Title: DnaJ heat shock protein family (Hsp40) member C11 (DNAJC11), Sus scrofa

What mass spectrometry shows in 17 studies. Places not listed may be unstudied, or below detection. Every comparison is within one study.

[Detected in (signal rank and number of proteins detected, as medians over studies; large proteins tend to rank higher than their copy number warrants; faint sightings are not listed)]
granulosa cells [rank 720 of 3700 (2 studies, 640 to 800)]
anterior pituitary cells [rank 1500 of 6400 (1 study)]
right atrium [rank 1300 of 5200 (1 study)]
heart left ventricle [rank 1200 of 3500 (1 study)]
caudate nucleus [rank 1400 of 5100 (1 study)]
left atrium [rank 1500 of 5200 (1 study)]
cecum [rank 1200 of 3500 (1 study)]
right ventricle [rank 1500 of 5000 (1 study)]
heart [rank 1100 of 2400 (1 study)]
sperm [rank 920 of 1700 (1 study)]
pancreatic ductal organoids [rank 2100 of 8300 (1 study)]
kidney [rank 1400 of 3300 (1 study)]
duodenum [rank 1600 of 3500 (1 study)]
longissimus dorsi muscle [rank 1900 of 5100 (1 study)]
lung [rank 2100 of 6100 (1 study)]
liver [rank 2100 of 5600 (1 study)]
endometrium [rank 2000 of 5100 (1 study)]
cerebral cortex [rank 2000 of 4600 (1 study)]
pancreas [rank 2300 of 6500 (2 studies, 1600 to 3100)]
left ventricle [rank 2300 of 5000 (1 study)]
jejunum [rank 2300 of 3500 (1 study)]